Small molecules in serum of adolescent girls, positive-mode reversed-phase LC-MS

Serum from adolescent girls in a birth cohort was profiled by untargeted reversed-phase liquid chromatography–mass spectrometry in positive ionization mode. This mode detects amino acids, acylcarnitines, lysophospholipids and other basic or neutral compounds well. The cohort was designed to relate prenatal and childhood exposure to endocrine-disrupting chemicals, metals and polycyclic aromatic hydrocarbons to sexual maturation.

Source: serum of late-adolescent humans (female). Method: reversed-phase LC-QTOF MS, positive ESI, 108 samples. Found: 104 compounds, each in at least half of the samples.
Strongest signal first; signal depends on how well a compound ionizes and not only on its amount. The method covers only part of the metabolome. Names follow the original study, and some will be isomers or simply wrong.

Rank	Metabolite
1	LPC 16:0
2	Isoleucine
3	Tryptophan
4	Tyrosine
5	Valine
6	DG 18:1_18:1
7	Proline
8	Methionine
9	Uric acid
10	1-Methylxanthine
11	CAR 10:0
12	Glucose
13	Hypoxanthine
14	CAR 8:1
15	Cholesterol
16	SM 18:1;O2/24:0
17	CAR 8:0
18	CAR 5:0;O2
19	CAR 18:1
20	CAR 10:1
21	CAR 3:0
22	Pipecolic acid
23	N-Acetylserine
24	CAR 18:2
25	Pyroglutamic acid
26	CAR 14:1
27	MG 18:1
28	Kynurenine
29	CAR 12:0
30	CAR 4:0
31	CAR 16:0
32	Theobromine
33	dUMP
34	PC 18:0_16:0
35	Caffeine
36	CAR 12:1
37	2-Hydroxybutyric acid
38	CAR 14:2
39	Hippuric acid
40	Homogentisic acid
41	Uridine
42	Theophylline
43	LPE 18:0
44	Inosine
45	Creatine
46	Phenylalanine
47	Oleic acid
48	CAR 18:0
49	2-Hydroxy-3-methylbutyric acid
50	Anthranilic acid
51	Carnitine
52	alpha-Tocopherol
53	CAR 5:0
54	Lysine
55	Indoleacetaldehyde
56	CAR 16:1
57	Glycochenodeoxycholic acid
58	Cystathionine
59	LPC 20:0
60	Deoxycholic acid
61	Serotonin
62	Sphingosine
63	Biliverdin
64	Ornithine
65	CAR 14:0
66	Spermidine
67	Guanine
68	Epinephrine
69	Prostaglandin E2
70	Arginine
71	Taurolithocholic acid
72	Nicotinamide
73	5-Hydroxytryptophan
74	CAR 20:2
75	Guanosine
76	1-Methyladenosine
77	MG 14:0
78	3-Methoxytyrosine
79	Ketoleucine
80	Pantothenic acid
81	Sucrose
82	Sphinganine
83	Phosphorylcholine
84	delta-Valerolactone
85	Hydroxyphenyllactic acid
86	Spermine
87	alpha-Linolenic acid
88	N-Acetylneuraminic acid
89	CAR 20:0
90	25-Hydroxycholesterol
91	Desmosterol
92	Benzyl methyl sulfide
93	Diaminopimelic acid
94	Glycerophosphocholine
95	5'-Methylthioadenosine
96	Raffinose
97	Methyl beta-D-glucopyranoside
98	5-Hydroxyindoleacetic acid
99	alpha-Aminobutyric acid
100	Keto-pantoyllactone
101	Glycocholic acid
102	Cytidine 2',3'-cyclic phosphate
103	N6,N6,N6-Trimethyllysine
104	Choline

Lysophosphatidylcholine 16:0 and amino acids such as isoleucine, tryptophan, tyrosine and valine dominate, and a long series of acylcarnitines of different chain lengths reflects fatty acid transport into mitochondria. Caffeine, theobromine and theophylline point to dietary intake of coffee, tea or chocolate. Ranks reflect ionization efficiency as much as concentration.